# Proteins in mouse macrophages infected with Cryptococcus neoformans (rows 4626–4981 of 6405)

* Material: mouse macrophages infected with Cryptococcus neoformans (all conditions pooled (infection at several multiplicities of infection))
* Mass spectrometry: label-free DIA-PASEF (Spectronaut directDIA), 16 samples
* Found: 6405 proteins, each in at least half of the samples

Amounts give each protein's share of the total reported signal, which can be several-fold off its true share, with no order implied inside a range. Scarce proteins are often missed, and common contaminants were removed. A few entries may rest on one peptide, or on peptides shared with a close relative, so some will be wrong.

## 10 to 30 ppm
Abcd3 (ATP-binding cassette sub-family D member 3) from Mus musculus; Aen (Apoptosis-enhancing nuclease) from Mus musculus; Anapc5 (Anaphase-promoting complex subunit 5) from Mus musculus; Ankle2 (Ankyrin repeat and LEM domain-containing protein 2) from Mus musculus; Appl2 (DCC-interacting protein 13-beta) from Mus musculus; Arfip2 (Arfaptin-2) from Mus musculus; Arl1 (ADP-ribosylation factor-like protein 1) from Mus musculus; Atm (Serine-protein kinase ATM) from Mus musculus; Bcap31 (B-cell receptor-associated protein 31) from Mus musculus; Cbx1 (Chromobox protein homolog 1) from Mus musculus; Cdc45 (Cell division control protein 45 homolog) from Mus musculus; Cdk5rap1 (Mitochondrial tRNA methylthiotransferase CDK5RAP1) from Mus musculus; Cdkal1 (Threonylcarbamoyladenosine tRNA methylthiotransferase) from Mus musculus; Cic (Protein capicua homolog) from Mus musculus; CNA02270 (3-isopropylmalate dehydratase) from Cryptococcus neoformans; CNA02450 (Aspartate-semialdehyde dehydrogenase) from Cryptococcus neoformans; CNA05580 (NADH dehydrogenase (Ubiquinone) 1 alpha subcomplex 6) from Cryptococcus neoformans; CNB02660 (Phosphotransferase) from Cryptococcus neoformans; CNE00210 (Inorganic pyrophosphatase) from Cryptococcus neoformans; CNE01170 (Cation-transporting ATPase, putative) from Cryptococcus neoformans; CNE01560 (Glutathione reductase) from Cryptococcus neoformans; CNE04360 (Fatty-acid synthase complex protein, putative) from Cryptococcus neoformans; CNF01900 (V-type proton ATPase subunit G) from Cryptococcus neoformans; CNF03540 (Rab-GAP TBC domain-containing protein) from Cryptococcus neoformans; CNG02670 (Hydroxymethylglutaryl-CoA synthase) from Cryptococcus neoformans.
CNG04200 (Alpha-amylase, putative) from Cryptococcus neoformans; CNH01770 (40S ribosomal protein S26) from Cryptococcus neoformans; CNI00250 (DNA-binding protein) from Cryptococcus neoformans; CNI01180 (Vacuolar proton pump subunit B) from Cryptococcus neoformans; CNI02930 (Homoserine kinase) from Cryptococcus neoformans; CNJ00180 (Nucleoside diphosphate kinase) from Cryptococcus neoformans; CNJ01680 (Fimbrin) from Cryptococcus neoformans; CNK01610 (NAD(P)-binding domain-containing protein) from Cryptococcus neoformans; CNL05860 (Succinyl-CoA:3-ketoacid-coenzyme A transferase) from Cryptococcus neoformans; CNL06340 (Catalase) from Cryptococcus neoformans; CNM01290 (leucine--tRNA ligase) from Cryptococcus neoformans; Creld1 (Protein disulfide isomerase Creld1) from Mus musculus; CYN1 (Cyanate hydratase) from Cryptococcus neoformans; Dag1 (Dystroglycan 1) from Mus musculus; Dcp2 (m7GpppN-mRNA hydrolase) from Mus musculus; Decr2 (Peroxisomal 2,4-dienoyl-CoA reductase [(3E)-enoyl-CoA-producing]) from Mus musculus; Eci2 (Enoyl-CoA delta isomerase 2) from Mus musculus; Elp4 (Elongator complex protein 4) from Mus musculus; Fadd (FAS-associated death domain protein) from Mus musculus; Fem1b (Protein fem-1 homolog B) from Mus musculus; Fes (Tyrosine-protein kinase Fes/Fps) from Mus musculus; Gemin6 (Gem-associated protein 6) from Mus musculus; Git2 (ARF GTPase-activating protein GIT2) from Mus musculus; Glt8d1 (Glycosyltransferase 8 domain-containing protein 1) from Mus musculus; Glul (Glutamine synthetase) from Mus musculus.
Gtf2e2 (General transcription factor IIE subunit 2) from Mus musculus; HAT2 (Histone acetyltransferase type B subunit 2) from Cryptococcus neoformans; Hck (Tyrosine-protein kinase HCK) from Mus musculus; Hspa1b/Hspa1a (Heat shock 70 kDa protein 1B) from Mus musculus; Ifi44 (Interferon-induced protein 44) from Mus musculus; Kct2 (Keratinocyte-associated transmembrane protein 2) from Mus musculus; Lancl2 (LanC-like protein 2) from Mus musculus; Mafb (Transcription factor MafB) from Mus musculus; Manba (Beta-mannosidase) from Mus musculus; Med16 (Mediator of RNA polymerase II transcription subunit 16) from Mus musculus; Med22 (Mediator of RNA polymerase II transcription subunit 22) from Mus musculus; Mfge8 (Lactadherin) from Mus musculus; Mgat2 (Alpha-1,6-mannosyl-glycoprotein 2-beta-N-acetylglucosaminyltransferase) from Mus musculus; Minpp1 (Multiple inositol polyphosphate phosphatase 1) from Mus musculus; Mpi (Mannose-6-phosphate isomerase) from Mus musculus; Mrm3 (rRNA methyltransferase 3, mitochondrial) from Mus musculus; Mrtfa (Myocardin-related transcription factor A) from Mus musculus; Mtch1 (Mitochondrial carrier homolog 1) from Mus musculus; Mtif3 (Translation initiation factor IF-3, mitochondrial) from Mus musculus; Mtmr2 (Phosphatidylinositol-3,5-bisphosphate 3-phosphatase MTMR2) from Mus musculus; Mtor (Serine/threonine-protein kinase mTOR) from Mus musculus; Naa40 (N-alpha-acetyltransferase 40) from Mus musculus; Nars2 (Asparaginyl-tRNA synthetase) from Mus musculus; Nelfcd (Negative elongation factor D) from Mus musculus; Nfkb1 (Nuclear factor NF-kappa-B p105 subunit) from Mus musculus.
Nkiras2 (NF-kappa-B inhibitor-interacting Ras-like protein 2) from Mus musculus; Nsd3 (Histone-lysine N-methyltransferase NSD3) from Mus musculus; Nudt7 (Peroxisomal coenzyme A diphosphatase NUDT7) from Mus musculus; Odr4 (Protein odr-4 homolog) from Mus musculus; Osbpl11 (Oxysterol-binding protein-related protein 11) from Mus musculus; Oxr1 (Oxidation resistance protein 1) from Mus musculus; Pdf (Peptide deformylase, mitochondrial) from Mus musculus; Phka2 (Phosphorylase b kinase regulatory subunit alpha, liver isoform) from Mus musculus; Ppp1r10 (Serine/threonine-protein phosphatase 1 regulatory subunit 10) from Mus musculus; Ptprj (Receptor-type tyrosine-protein phosphatase eta) from Mus musculus; Rab24 (Ras-related protein Rab-24) from Mus musculus; Rhoc (Rho-related GTP-binding protein RhoC) from Mus musculus; Rnf214 (RING finger protein 214) from Mus musculus; Rreb1 (Ras-responsive element-binding protein 1) from Mus musculus; SAR1 (Small COPII coat GTPase SAR1) from Cryptococcus neoformans; Sde2 (Splicing regulator SDE2) from Mus musculus; SEC23 (Protein transport protein SEC23) from Cryptococcus neoformans; Sirt1 (NAD-dependent protein deacetylase sirtuin-1) from Mus musculus; Smg7 (Nonsense-mediated mRNA decay factor SMG7) from Mus musculus; Spen (Msx2-interacting protein) from Mus musculus; Stard7 (StAR-related lipid transfer protein 7, mitochondrial) from Mus musculus; Tbc1d8b (TBC1 domain family member 8B) from Mus musculus; Tgfb1 (Transforming growth factor beta-1 proprotein) from Mus musculus; Tlk1 (Serine/threonine-protein kinase tousled-like 1) from Mus musculus; Tmf1 (TATA element modulatory factor) from Mus musculus.
Uqcc2 (Ubiquinol-cytochrome c reductase complex assembly factor 2) from Mus musculus; Usp25 (Ubiquitin carboxyl-terminal hydrolase 25) from Mus musculus; Uxt (Protein UXT) from Mus musculus; Vnn1 (Pantetheinase) from Mus musculus.

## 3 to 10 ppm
Abhd17b (Alpha/beta hydrolase domain-containing protein 17B); Abl2 (Tyrosine-protein kinase ABL2); Actr8 (Actin-related protein 8); Adat2 (tRNA-specific adenosine deaminase 2); Akap9 (A-kinase anchor protein 9); Araf (Serine/threonine-protein kinase A-Raf); Arfgef3 (Brefeldin A-inhibited guanine nucleotide-exchange protein 3); Arhgap11a (Rho GTPase-activating protein 11A); Atg2b (Autophagy-related protein 2 homolog B); Atpaf2 (ATP synthase mitochondrial F1 complex assembly factor 2); Bicra (BRD4-interacting chromatin-remodeling complex-associated protein); Bora (Protein aurora borealis); Brd1 (Bromodomain-containing protein 1); C9orf72 (Guanine nucleotide exchange factor C9orf72 homolog); Ca2 (Carbonic anhydrase 2); Casp2 (Caspase-2); Ccdc124 (Coiled-coil domain-containing protein 124); Ccdc50 (Coiled-coil domain-containing protein 50); Cd200r5/Cd200r1 (Cell surface glycoprotein CD200 receptor 5); Cd37 (Leukocyte antigen CD37); Cdk12 (Cyclin-dependent kinase 12); Cdt1 (DNA replication factor Cdt1); Champ1 (Chromosome alignment-maintaining phosphoprotein 1); Chmp7 (Charged multivesicular body protein 7).
Chp1 (Calcineurin B homologous protein 1); Cln5 (Bis(monoacylglycero)phosphate synthase CLN5); Clptm1l (Lipid scramblase CLPTM1L); CNA00950 (Elongation factor 3) from Cryptococcus neoformans; CNA01640 (Glutamate carboxypeptidase protein, putative) from Cryptococcus neoformans; CNA06000 (Pyrimidine-specific carbamoyl phosphate synthase-aspartate carbamoyl transferase) from Cryptococcus neoformans; CNA06060 (Uncharacterized protein) from Cryptococcus neoformans; CNA06900 (DUF427 domain-containing protein) from Cryptococcus neoformans; CNB00800 (Succinate dehydrogenase [ubiquinone] cytochrome b small subunit) from Cryptococcus neoformans; CNB02230 (RmlD-like substrate binding domain-containing protein) from Cryptococcus neoformans; CNB03080 (Nucleolus protein, putative) from Cryptococcus neoformans; CNB05340 (Small nuclear ribonucleoprotein Sm D3) from Cryptococcus neoformans; CNB05640 (proline--tRNA ligase) from Cryptococcus neoformans; CNC00390 (Ubiquitin-like domain-containing protein) from Cryptococcus neoformans; CNC02040 (DnaJ homolog 1, mitochondrial) from Cryptococcus neoformans; CNC03200 (Eukaryotic translation initiation factor 4E) from Cryptococcus neoformans; CNC03840 (F-type H+-transporting ATPase subunit G) from Cryptococcus neoformans; CND01160 (Importin-95) from Cryptococcus neoformans; CND03440 (Expressed protein) from Cryptococcus neoformans; CND04310 (non-specific serine/threonine protein kinase) from Cryptococcus neoformans; CND05020 (adenine phosphoribosyltransferase) from Cryptococcus neoformans; CNE00580 (Glutathione peroxidase) from Cryptococcus neoformans; CNE01390 (asparagine--tRNA ligase) from Cryptococcus neoformans; CNE03480 (alpha-amylase) from Cryptococcus neoformans.
CNE04030 (6-phosphogluconolactonase) from Cryptococcus neoformans; CNE04220 (Nonhistone protein 6, putative) from Cryptococcus neoformans; CNE04710 (Helicase, putative) from Cryptococcus neoformans; CNE05000 (Triosephosphate isomerase) from Cryptococcus neoformans; CNF00740 (Pyrroline-5-carboxylate reductase) from Cryptococcus neoformans; CNF01800 (chitin deacetylase) from Cryptococcus neoformans; CNF03500 (Cell wall organization and biogenesis-related protein, putative) from Cryptococcus neoformans; CNF04450 (Pyruvate dehydrogenase E1 component subunit alpha) from Cryptococcus neoformans; CNG02560 (UDP-glucuronic acid decarboxylase 1) from Cryptococcus neoformans; CNH01360 (Proteasome subunit alpha type) from Cryptococcus neoformans; CNH02890 (ubiquitinyl hydrolase 1) from Cryptococcus neoformans; CNI03300 (Phosphoribosylformylglycinamidine synthase) from Cryptococcus neoformans; CNJ01080 (ATP-dependent 6-phosphofructokinase) from Cryptococcus neoformans; CNJ01870 (Mitochondrion protein, putative) from Cryptococcus neoformans; CNK00200 (pyridoxal 5'-phosphate synthase (glutamine hydrolyzing)) from Cryptococcus neoformans; CNM01770 (Aconitate hydratase, mitochondrial) from Cryptococcus neoformans; COA4 (Cytochrome c oxidase assembly factor 4 homolog, mitochondrial); Cog3 (Conserved oligomeric Golgi complex subunit 3); Coil (Coilin); Commd1 (COMM domain-containing protein 1); Ctsh (Pro-cathepsin H); Cwc22 (Pre-mRNA-splicing factor CWC22 homolog); Dcaf5 (DDB1- and CUL4-associated factor 5); Dhcr24 (Delta(24)-sterol reductase).
DHH1 (ATP-dependent RNA helicase DHH1) from Cryptococcus neoformans; Dhrs13 (Dehydrogenase/reductase SDR family member 13); Dph1 (2-(3-amino-3-carboxypropyl)histidine synthase subunit 1); Dync1i2 (Cytoplasmic dynein 1 intermediate chain 2); Dyrk1a (Dual specificity tyrosine-phosphorylation-regulated kinase 1A); EGD2 (Nascent polypeptide-associated complex subunit alpha) from Cryptococcus neoformans; Elf2 (ETS-related transcription factor Elf-2); Emc3 (ER membrane protein complex subunit 3); Ercc4 (DNA repair endonuclease XPF); Ergic3 (Endoplasmic reticulum-Golgi intermediate compartment protein 3); Eri3 (ERI1 exoribonuclease 3); Esco2 (N-acetyltransferase ESCO2); Exoc6b (Exocyst complex component 6B); FAL1 (ATP-dependent RNA helicase FAL1) from Cryptococcus neoformans; Fbxl6 (F-box/LRR-repeat protein 6); Fbxo38 (F-box only protein 38); Fbxo4 (F-box only protein 4); Fech (Ferrochelatase, mitochondrial); Fgd2 (FYVE, RhoGEF and PH domain-containing protein 2); Flcn (Folliculin); Foxk2 (Forkhead box protein K2); Fra10ac1 (Protein FRA10AC1 homolog); Frmd8 (FERM domain-containing protein 8); Gemin8 (Gem-associated protein 8).
Ggact (Gamma-glutamylaminecyclotransferase); Gins2 (DNA replication complex GINS protein PSF2); Glmp (Glycosylated lysosomal membrane protein); Gna12 (Guanine nucleotide-binding protein subunit alpha-12); Gng12 (Guanine nucleotide-binding protein G(I)/G(S)/G(O) subunit gamma-12); Golph3l (Golgi phosphoprotein 3-like); Gpatch4 (G patch domain-containing protein 4); Gtf2h5 (General transcription factor IIH subunit 5); Gtpbp8 (GTP-binding protein 8); H6pd (GDH/6PGL endoplasmic bifunctional protein); Heatr6 (HEAT repeat-containing protein 6); Higd1a (HIG1 domain family member 1A, mitochondrial); Hira (Protein HIRA); Hook2 (Protein Hook homolog 2); Hras (GTPase HRas); Hsd17b7 (3-keto-steroid reductase/17-beta-hydroxysteroid dehydrogenase 7); Iap (IgE-binding protein); Ints6 (Integrator complex subunit 6); Irf2bpl (Probable E3 ubiquitin-protein ligase IRF2BPL); Itgav (Integrin alpha-V); Itm2b (Integral membrane protein 2B); Jund (Transcription factor JunD); Katna1 (Katanin p60 ATPase-containing subunit A1); Kdm4a (Lysine-specific demethylase 4A).
Kdm5c (Lysine-specific demethylase 5C); Kif14 (Kinesin-like protein KIF14); Kifap3 (Kinesin-associated protein 3); Kpna4 (Importin subunit alpha-3); Ktn1 (Kinectin); Lgals9 (Galectin-9); Lias (Lipoyl synthase, mitochondrial); Lsm14b (Protein LSM14 homolog B); LYS4 (Homoaconitase, mitochondrial) from Cryptococcus neoformans; Mapk8 (Mitogen-activated protein kinase 8); Mbd1 (Methyl-CpG-binding domain protein 1); Mcl1 (Induced myeloid leukemia cell differentiation protein Mcl-1 homolog); Med15 (Mediator of RNA polymerase II transcription subunit 15); Mgat5 (Alpha-1,6-mannosylglycoprotein 6-beta-N-acetylglucosaminyltransferase A); Milr1 (Allergin-1); Morc2a (ATPase MORC2A); Mrpl20 (Large ribosomal subunit protein bL20m); Mrpl34 (Large ribosomal subunit protein bL34m); Mrpl48 (Large ribosomal subunit protein mL48); Msra (Mitochondrial peptide methionine sulfoxide reductase); Mtfr1l (Mitochondrial fission regulator 1-like); Mtmr3 (Phosphatidylinositol-3,5-bisphosphate 3-phosphatase MTMR3); Mtrf1l (Peptide chain release factor 1-like, mitochondrial); Mycbp2 (E3 ubiquitin-protein ligase MYCBP2).
Myo9b (Unconventional myosin-IXb); Ncs1 (Neuronal calcium sensor 1); Ndufa11 (NADH dehydrogenase [ubiquinone] 1 alpha subcomplex subunit 11); Ndufs5 (NADH dehydrogenase [ubiquinone] iron-sulfur protein 5); Nfx1 (Transcriptional repressor NF-X1); Nhsl3 (NHS-like protein 3); Nol9 (Polynucleotide 5'-hydroxyl-kinase NOL9); Nopchap1 (NOP protein chaperone 1); Nt5dc3 (5'-nucleotidase domain-containing protein 3); Ntan1 (Protein N-terminal asparagine amidohydrolase); Nudcd1 (NudC domain-containing protein 1); Nuf2 (Kinetochore protein Nuf2); Oas3 (2'-5'-oligoadenylate synthase 3); Ogfod3 (2-oxoglutarate and iron-dependent oxygenase domain-containing protein 3); Ogfr (Opioid growth factor receptor); Ogg1 (N-glycosylase/DNA lyase); Otulin (Ubiquitin thioesterase otulin); Paox (Peroxisomal N(1)-acetyl-spermine/spermidine oxidase); Pcid2 (PCI domain-containing protein 2); Pde6d (Retinal rod rhodopsin-sensitive cGMP 3',5'-cyclic phosphodiesterase subunit delta); Phf11 (PHD finger protein 11); Phf2 (Lysine-specific demethylase PHF2); Pik3r2 (Phosphatidylinositol 3-kinase regulatory subunit beta); Pik3r4 (Phosphoinositide 3-kinase regulatory subunit 4).
Pinx1 (PIN2/TERF1-interacting telomerase inhibitor 1); Plcl2 (Inactive phospholipase C-like protein 2); Plekha1 (Pleckstrin homology domain-containing family A member 1); Plekhf2 (Pleckstrin homology domain-containing family F member 2); Pole (DNA polymerase epsilon catalytic subunit A); Pop5 (Ribonuclease P/MRP protein subunit POP5); Ppp1r12c (Protein phosphatase 1 regulatory subunit 12C); Psen2 (Presenilin-2); Psmd10 (26S proteasome non-ATPase regulatory subunit 10); Psrc1 (Proline/serine-rich coiled-coil protein 1); Ptpn9 (Tyrosine-protein phosphatase non-receptor type 9); Ptpre (Receptor-type tyrosine-protein phosphatase epsilon); Ptrh2 (Peptidyl-tRNA hydrolase 2, mitochondrial); Qser1 (Glutamine and serine-rich protein 1); Rab7b (Ras-related protein Rab-7b); Rad18 (E3 ubiquitin-protein ligase RAD18); Radx (RPA-related protein RADX); Ralgapb (Ral GTPase-activating protein subunit beta); Rap2c (Ras-related protein Rap-2c); Rbck1 (RanBP-type and C3HC4-type zinc finger-containing protein 1); Rbmx2 (RNA-binding motif protein, X-linked 2); Rcbtb2 (RCC1 and BTB domain-containing protein 2); Rcn2 (Reticulocalbin-2); Reps2 (RalBP1-associated Eps domain-containing protein 2).
Rer1 (Protein RER1); Rims1 (Regulating synaptic membrane exocytosis protein 1); Ripk2 (Receptor-interacting serine/threonine-protein kinase 2); Rmc1 (Regulator of MON1-CCZ1 complex); Rnasel (2-5A-dependent ribonuclease); Rnf130 (E3 ubiquitin-protein ligase RNF130); Rsbn1 (Lysine-specific demethylase 9); Rtn4ip1 (NAD(P)H oxidoreductase RTN4IP1, mitochondrial); Saal1 (Protein SAAL1); Sapcd2 (Suppressor APC domain-containing protein 2); Senp7 (Sentrin-specific protease 7); Serinc3 (Serine incorporator 3); Sh3bp2 (SH3 domain-binding protein 2); Shoc2 (Leucine-rich repeat protein SHOC-2); Sirt7 (NAD-dependent protein deacetylase sirtuin-7); Smc6 (Structural maintenance of chromosomes protein 6); Sp100 (Nuclear autoantigen Sp-100); Spag5 (Sperm-associated antigen 5); Spin1 (Spindlin-1); St8sia4 (CMP-N-acetylneuraminate-poly-alpha-2,8-sialyltransferase); Stk25 (Serine/threonine-protein kinase 25); Syne3 (Nesprin-3); Taf5 (Transcription initiation factor TFIID subunit 5); Taf6 (Transcription initiation factor TFIID subunit 6).
Tbc1d9b (TBC1 domain family member 9B); Tbpl1 (TATA box-binding protein-like 1); Tcp11l2 (T-complex protein 11-like protein 2); Tgs1 (Trimethylguanosine synthase); Thap11 (THAP domain-containing protein 11); Thbs1 (Thrombospondin-1); Tle5 (TLE family member 5); Tm2d2 (TM2 domain-containing protein 2); Tma16 (Translation machinery-associated protein 16); Tmc5 (Transmembrane channel-like protein 5); Tmem33 (Transmembrane protein 33); Tsc22d1 (TSC22 domain family protein 1); Tsc22d4 (TSC22 domain family protein 4); Tssc4 (U5 small nuclear ribonucleoprotein TSSC4); Ttf2 (Transcription termination factor 2); Txlng (Gamma-taxilin); Tyw1 (S-adenosyl-L-methionine-dependent tRNA 4-demethylwyosine synthase TYW1); Ubap1 (Ubiquitin-associated protein 1); Ublcp1 (Ubiquitin-like domain-containing CTD phosphatase 1); Uckl1 (Uridine-cytidine kinase-like 1); Uri1 (Unconventional prefoldin RPB5 interactor); Usp36 (Ubiquitin carboxyl-terminal hydrolase 36); Vars2 (Valine--tRNA ligase, mitochondrial); Vps37b (Vacuolar protein sorting-associated protein 37B).
Vps41 (Vacuolar protein sorting-associated protein 41 homolog); Wars2 (Tryptophan--tRNA ligase, mitochondrial); Wdr13 (WD repeat-containing protein 13); Wdr33 (pre-mRNA 3' end processing protein WDR33); Wdr7 (WD repeat-containing protein 7); Wdr73 (Integrator complex assembly factor WDR73); Yeats2 (YEATS domain-containing protein 2); Yif1b (Protein YIF1B); Zmat3 (Zinc finger matrin-type protein 3); Znf277 (Zinc finger protein 277); Znf800 (Zinc finger protein 800); Zscan26 (Zinc finger and SCAN domain-containing protein 26).